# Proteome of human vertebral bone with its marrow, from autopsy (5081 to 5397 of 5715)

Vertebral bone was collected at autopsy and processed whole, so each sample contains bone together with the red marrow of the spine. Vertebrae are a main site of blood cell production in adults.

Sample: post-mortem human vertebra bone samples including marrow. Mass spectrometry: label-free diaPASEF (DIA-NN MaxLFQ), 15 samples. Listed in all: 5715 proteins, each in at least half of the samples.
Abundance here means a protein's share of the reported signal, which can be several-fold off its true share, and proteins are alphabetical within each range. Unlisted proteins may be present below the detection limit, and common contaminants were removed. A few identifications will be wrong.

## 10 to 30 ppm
- DEFA4 Defensin alpha 4
- DHX34 Probable ATP-dependent RNA helicase DHX34
- GFRA2 GDNF family receptor alpha-2
- HSPB6 Heat shock protein beta-6

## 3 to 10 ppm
- ABAT 4-aminobutyrate aminotransferase, mitochondrial
- ABCA1 Phospholipid-transporting ATPase ABCA1
- ABCC4 ATP-binding cassette sub-family C member 4
- ACBD6 Acyl-CoA-binding domain-containing protein 6
- ACSS3 Acyl-CoA synthetase short-chain family member 3, mitochondrial
- ADIPOQ Adiponectin
- AGPAT3 1-acyl-sn-glycerol-3-phosphate acyltransferase gamma
- AK6 Adenylate kinase isoenzyme 6
- AKAP10 A-kinase anchor protein 10, mitochondrial
- AKAP12 A-kinase anchor protein 12
- ALG9 Alpha-1,2-mannosyltransferase ALG9
- ALPK1 Alpha-protein kinase 1
- ANAPC1 Anaphase-promoting complex subunit 1
- ANAPC5 Anaphase-promoting complex subunit 5
- ANAPC7 Anaphase-promoting complex subunit 7
- ANKZF1 tRNA endonuclease ANKZF1
- ANTXR2 Anthrax toxin receptor 2
- AP3S1 AP-3 complex subunit sigma-1
- AP5Z1 AP-5 complex subunit zeta-1
- APTX Aprataxin
- ARFIP2 Arfaptin-2
- ARHGEF12 Rho guanine nucleotide exchange factor 12
- ARPIN Arpin
- ASPN Asporin
- ATG9A Autophagy-related protein 9A
- ATRX Transcriptional regulator ATRX
- AUH Methylglutaconyl-CoA hydratase, mitochondrial
- BAG4 BAG family molecular chaperone regulator 4
- BMX Cytoplasmic tyrosine-protein kinase BMX
- BNIP2 BCL2/adenovirus E1B 19 kDa protein-interacting protein 2
- BORCS8 BLOC-1-related complex subunit 8
- BRAT1 Integrator complex assembly factor BRAT1
- BRD1 Bromodomain-containing protein 1
- C11orf98 Uncharacterized protein C11orf98
- C17orf75 Protein Njmu-R1
- C1GALT1 Glycoprotein-N-acetylgalactosamine 3-beta-galactosyltransferase 1
- C6orf89 Bombesin receptor-activated protein C6orf89
- CARD9 Caspase recruitment domain-containing protein 9
- CASP9 Caspase-9
- CAV2 Caveolin-2
- CCDC117 Coiled-coil domain-containing protein 117
- CCDC40 Coiled-coil domain-containing protein 40
- CCDC50 Coiled-coil domain-containing protein 50
- CCDC91 Coiled-coil domain-containing protein 91
- CCP110 Centriolar coiled-coil protein of 110 kDa
- CD37 Leukocyte antigen CD37
- CD72 B-cell differentiation antigen CD72
- CDCA5 Sororin
- CEBPZ CCAAT/enhancer-binding protein zeta
- CENPB Major centromere autoantigen B
- CENPV Centromere protein V
- CEP170 Centrosomal protein of 170 kDa
- CEP192 Centrosomal protein of 192 kDa
- CERS6 Ceramide synthase 6
- CFHR2 Complement factor H-related protein 2
- CHST14 Carbohydrate sulfotransferase 14
- CKMT1A Creatine kinase U-type, mitochondrial
- CKS1B Cyclin-dependent kinases regulatory subunit 1
- CLCC1 Chloride channel CLIC-like protein 1
- CLCN3 H(+)/Cl(-) exchange transporter 3
- CMIP C-Maf-inducing protein
- COG2 Conserved oligomeric Golgi complex subunit 2
- COG8 Conserved oligomeric Golgi complex subunit 8
- COL11A2 Collagen alpha-2(XI) chain
- COLEC12 Collectin-12
- COMMD7 COMM domain-containing protein 7
- CRELD1 Protein disulfide isomerase CRELD1
- CSAD Cysteine sulfinic acid decarboxylase
- CSNK1D Casein kinase I isoform delta
- CSTF2T Cleavage stimulation factor subunit 2 tau variant
- DAXX Death domain-associated protein 6
- DCAF1 DDB1- and CUL4-associated factor 1
- DCAF13 DDB1- and CUL4-associated factor 13
- DCAF5 DDB1- and CUL4-associated factor 5
- DCP2 m7GpppN-mRNA hydrolase
- DCUN1D5 DCN1-like protein 5
- DDX56 Probable ATP-dependent RNA helicase DDX56
- DHRSX Polyprenol dehydrogenase
- DIP2B Disco-interacting protein 2 homolog B
- DIPK2A Divergent protein kinase domain 2A
- DIS3L DIS3-like exonuclease 1
- DLG1 Disks large homolog 1
- DMAP1 DNA methyltransferase 1-associated protein 1
- DMXL2 DmX-like protein 2
- DNAJC6 Auxilin
- DNTTIP2 Deoxynucleotidyltransferase terminal-interacting protein 2
- DOCK7 Dedicator of cytokinesis protein 7
- DPY19L1 Protein C-mannosyl-transferase DPY19L1
- DYNC1LI2 Cytoplasmic dynein 1 light intermediate chain 2
- ECHDC2 Enoyl-CoA hydratase domain-containing protein 2, mitochondrial
- EIF4ENIF1 Eukaryotic translation initiation factor 4E transporter
- ELOVL1 Very long chain fatty acid elongase 1
- ERG Transcriptional regulator ERG
- ERO1B ERO1-like protein beta
- EVI2B Protein EVI2B
- EXOSC3 Exosome complex component RRP40
- FAM234A Protein FAM234A
- FAM50B Protein FAM50B
- FBXO6 F-box only protein 6
- FETUB Fetuin-B
- FMNL3 Formin-like protein 3
- FOXK1 Forkhead box protein K1
- FRMD4A FERM domain-containing protein 4A
- GATB Glutamyl-tRNA(Gln) amidotransferase subunit B, mitochondrial
- GBP7 Guanylate-binding protein 7
- GGA2 ADP-ribosylation factor-binding protein GGA2
- GIT1 ARF GTPase-activating protein GIT1
- GLT8D1 Glycosyltransferase 8 domain-containing protein 1
- GNA15 Guanine nucleotide-binding protein subunit alpha-15
- GNPNAT1 Glucosamine 6-phosphate N-acetyltransferase
- GOLGA5 Golgin subfamily A member 5
- GOLIM4 Golgi integral membrane protein 4
- GON7 EKC/KEOPS complex subunit GON7
- GPAT3 Glycerol-3-phosphate acyltransferase 3
- GSK3A Glycogen synthase kinase-3 alpha
- GTF2E1 General transcription factor IIE subunit 1
- GZMM Granzyme M
- HAUS3 HAUS augmin-like complex subunit 3
- HDAC7 Histone deacetylase 7
- HDGFL3 Hepatoma-derived growth factor-related protein 3
- HEATR5B HEAT repeat-containing protein 5B
- HECA Headcase protein homolog
- HIRA Protein HIRA
- HLA-DMB HLA class II histocompatibility antigen, DM beta chain
- HLTF Helicase-like transcription factor
- HMGN5 High mobility group nucleosome-binding domain-containing protein 5
- HPGDS Hematopoietic prostaglandin D synthase
- HSCB Iron-sulfur cluster co-chaperone protein HscB
- HSPA12A Heat shock 70 kDa protein 12A
- IFT25 Intraflagellar transport protein 25 homolog
- IGHV2-26 Immunoglobulin heavy variable 2-26
- IGHV3-9/IGHV3-43D Immunoglobulin heavy variable 3-9
- IKZF3 Zinc finger protein Aiolos
- INO80C INO80 complex subunit C
- INTS14 Integrator complex subunit 14
- INTS2 Integrator complex subunit 2
- INTS5 Integrator complex subunit 5
- INTS7 Integrator complex subunit 7
- IRAG2 Inositol 1,4,5-triphosphate receptor associated 2
- IRF4 Interferon regulatory factor 4
- JAGN1 Protein jagunal homolog 1
- JAML Junctional adhesion molecule-like
- KBTBD4 Kelch repeat and BTB domain-containing protein 4
- KIF14 Kinesin-like protein KIF14
- KPTN KICSTOR complex protein kaptin
- KRT20 Keratin, type I cytoskeletal 20
- LARP1B/LARP1 La-related protein 1B
- LDB3 LIM domain-binding protein 3
- LDHD Probable D-lactate dehydrogenase, mitochondrial
- LILRA5 Leukocyte immunoglobulin-like receptor subfamily A member 5
- MACROD1 ADP-ribose glycohydrolase MACROD1
- MAN1B1 Endoplasmic reticulum mannosyl-oligosaccharide 1,2-alpha-mannosidase
- MAP2K4 Dual specificity mitogen-activated protein kinase kinase 4
- MAP2K7 Dual specificity mitogen-activated protein kinase kinase 7
- MAP3K20 Mitogen-activated protein kinase kinase kinase 20
- MAP4K1 Mitogen-activated protein kinase kinase kinase kinase 1
- MARCHF5 E3 ubiquitin-protein ligase MARCHF5
- MBD1 Methyl-CpG-binding domain protein 1
- MCTP2 Multiple C2 and transmembrane domain-containing protein 2
- MED15 Mediator of RNA polymerase II transcription subunit 15
- MED6 Mediator of RNA polymerase II transcription subunit 6
- MELK Maternal embryonic leucine zipper kinase
- MEST Mesoderm-specific transcript homolog protein
- METTL3 N(6)-adenosine-methyltransferase catalytic subunit METTL3
- METTL5 rRNA N(6)-adenosine-methyltransferase METTL5
- MFN1 Mitofusin-1
- MGME1 Mitochondrial genome maintenance exonuclease 1
- MICU2 Calcium uptake protein 2, mitochondrial
- MLYCD Malonyl-CoA decarboxylase, mitochondrial
- MORF4L1 Mortality factor 4-like protein 1
- MRM3 rRNA methyltransferase 3, mitochondrial
- MRPL2 Large ribosomal subunit protein uL2m
- MSTO1 Protein misato homolog 1
- MTFR1L Mitochondrial fission regulator 1-like
- NAA20 N-alpha-acetyltransferase 20
- NCAPH2 Condensin-2 complex subunit H2
- NCDN Neurochondrin
- NCOA4 Nuclear receptor coactivator 4
- NCOA7 Nuclear receptor coactivator 7
- NDOR1 NADPH-dependent diflavin oxidoreductase 1
- NDUFAF7 Protein arginine methyltransferase NDUFAF7, mitochondrial
- NDUFB5 NADH dehydrogenase [ubiquinone] 1 beta subcomplex subunit 5, mitochondrial
- NFIX Nuclear factor 1 X-type
- NFKBIB NF-kappa-B inhibitor beta
- NISCH Nischarin
- NR2C2AP Nuclear receptor 2C2-associated protein
- NSD2 Histone-lysine N-methyltransferase NSD2
- NSMAF Protein FAN
- OGFOD3 2-oxoglutarate and iron-dependent oxygenase domain-containing protein 3
- ORC2 Origin recognition complex subunit 2
- ORC3 Origin recognition complex subunit 3
- OSBPL2 Oxysterol-binding protein-related protein 2
- OTUD4 OTU domain-containing protein 4
- OTUD5 OTU domain-containing protein 5
- PACS2 Phosphofurin acidic cluster sorting protein 2
- PAK1IP1 p21-activated protein kinase-interacting protein 1
- PAN2 PAN2-PAN3 deadenylation complex catalytic subunit PAN2
- PCF11 Pre-mRNA cleavage complex 2 protein Pcf11
- PDPK1 3-phosphoinositide-dependent protein kinase 1
- PDSS2 All trans-polyprenyl-diphosphate synthase PDSS2
- PEX3 Peroxisomal biogenesis factor 3
- PFN2 Profilin-2
- PGM5 Phosphoglucomutase-like protein 5
- PGPEP1 Pyroglutamyl-peptidase 1
- PHF10 PHD finger protein 10
- PIGQ Phosphatidylinositol N-acetylglucosaminyltransferase subunit Q
- PIK3CB Phosphatidylinositol 4,5-bisphosphate 3-kinase catalytic subunit beta isoform
- PIP5K1C Phosphatidylinositol 4-phosphate 5-kinase type-1 gamma
- PLCL2 Inactive phospholipase C-like protein 2
- PLXND1 Plexin-D1
- PM20D2 Xaa-Arg dipeptidase
- PNKD Probable thioesterase PNKD
- PNO1 RNA-binding protein PNO1
- POLG2 DNA polymerase subunit gamma-2
- POLR1F DNA-directed RNA polymerase I subunit RPA43
- POLR3B DNA-directed RNA polymerase III subunit RPC2
- PPAN Suppressor of SWI4 1 homolog
- PPFIBP2 Liprin-beta-2
- PPIC Peptidyl-prolyl cis-trans isomerase C
- PPM1H Protein phosphatase 1H
- PPP4R3B Serine/threonine-protein phosphatase 4 regulatory subunit 3B
- PRMT3 Protein arginine N-methyltransferase 3
- PRNP Major prion protein
- PRRC2C Protein PRRC2C
- PSMG4 Proteasome assembly chaperone 4
- PTPMT1 Phosphatidylglycerophosphatase and protein-tyrosine phosphatase 1
- PTPRS Receptor-type tyrosine-protein phosphatase S
- PTRH2 Peptidyl-tRNA hydrolase 2, mitochondrial
- PUS7 Pseudouridylate synthase 7 homolog
- QRICH1 Transcriptional regulator QRICH1
- RAB22A Ras-related protein Rab-22A
- RARRES2 Retinoic acid receptor responder protein 2
- RBBP9 Serine hydrolase RBBP9
- RELCH RAB11-binding protein RELCH
- RHOF Rho-related GTP-binding protein RhoF
- RMI2 RecQ-mediated genome instability protein 2
- RNF114 E3 ubiquitin-protein ligase RNF114
- RNGTT mRNA-capping enzyme
- ROGDI Protein rogdi homolog
- RPS6KA4 Ribosomal protein S6 kinase alpha-4
- RRP1B Ribosomal RNA processing protein 1 homolog B
- RRP7A Ribosomal RNA-processing protein 7 homolog A
- SBF1 Myotubularin-related protein 5
- SCAF1 Splicing factor, arginine/serine-rich 19
- SCAF11 Protein SCAF11
- SELENOT Thioredoxin reductase-like selenoprotein T
- SEPSECS O-phosphoseryl-tRNA(Sec) selenium transferase
- SERPINE2 Glia-derived nexin
- SETDB1 Histone-lysine N-methyltransferase SETDB1
- SGPL1 Sphingosine-1-phosphate lyase 1
- SH3BP5L SH3 domain-binding protein 5-like
- SHBG Sex hormone-binding globulin
- SLC1A3 Excitatory amino acid transporter 1
- SLC35B2 Adenosine 3'-phospho 5'-phosphosulfate transporter 1
- SLC38A10 Solute carrier family 38 member 10
- SLC43A1 Large neutral amino acids transporter small subunit 3
- SMARCAL1 SWI/SNF-related matrix-associated actin-dependent regulator of chromatin subfamily A-like protein 1
- SMC5 Structural maintenance of chromosomes protein 5
- SMDT1 Essential MCU regulator, mitochondrial
- SOS2 Son of sevenless homolog 2
- SPG11 Spatacsin
- SPRYD3 SPRY domain-containing protein 3
- SRPK2 SRSF protein kinase 2
- STAM2 Signal transducing adapter molecule 2
- STAU2 Double-stranded RNA-binding protein Staufen homolog 2
- SURF1 Surfeit locus protein 1
- SUZ12 Polycomb protein SUZ12
- SYNGAP1 Ras/Rap GTPase-activating protein SynGAP
- SYNJ1 Synaptojanin-1
- TAF7 Transcription initiation factor TFIID subunit 7
- TBC1D10A TBC1 domain family member 10A
- TBC1D2 TBC1 domain family member 2A
- TCF25 Ribosome quality control complex subunit TCF25
- TFDP1 Transcription factor Dp-1
- TIMELESS Protein timeless homolog
- TMC8 Transmembrane channel-like protein 8
- TNIP1 TNFAIP3-interacting protein 1
- TOP3A DNA topoisomerase 3-alpha
- TOPBP1 DNA topoisomerase 2-binding protein 1
- TPX2 Targeting protein for Xklp2
- TRIM11 E3 ubiquitin-protein ligase TRIM11
- TRIM16 Tripartite motif-containing protein 16
- TRIM38 E3 ubiquitin-protein ligase TRIM38
- TRIOBP TRIO and F-actin-binding protein
- TRMT1 tRNA (guanine(26)-N(2))-dimethyltransferase
- TRUB1 Pseudouridylate synthase TRUB1
- TSC2 Tuberin
- TSR2 Pre-rRNA-processing protein TSR2 homolog
- TTC27 Tetratricopeptide repeat protein 27
- TYK2 Non-receptor tyrosine-protein kinase TYK2
- UBE2Q1 Ubiquitin-conjugating enzyme E2 Q1
- UBE4B Ubiquitin conjugation factor E4 B
- UBL3 Ubiquitin-like protein 3
- UBQLN4 Ubiquilin-4
- UEVLD Ubiquitin-conjugating enzyme E2 variant 3
- UNC45B Protein unc-45 homolog B
- UNC93B1 Protein unc-93 homolog B1
- USP19 Ubiquitin carboxyl-terminal hydrolase 19
- USP3 Ubiquitin carboxyl-terminal hydrolase 3
- USP32 Ubiquitin carboxyl-terminal hydrolase 32
- UTP20 Small subunit processome component 20 homolog
- UTP3 Something about silencing protein 10
- UXT Protein UXT
- VSTM1 V-set and transmembrane domain-containing protein 1
- WARS2 Tryptophan--tRNA ligase, mitochondrial
- WASHC2A/WASHC2C WASH complex subunit 2A
- XPO6 Exportin-6
- ZC3H7B Zinc finger CCCH domain-containing protein 7B
- ZCCHC8 Zinc finger CCHC domain-containing protein 8
- ZFX Zinc finger X-chromosomal protein
- ZFYVE1 Zinc finger FYVE domain-containing protein 1
- ZFYVE19 Abscission/NoCut checkpoint regulator
- ZWILCH Protein zwilch homolog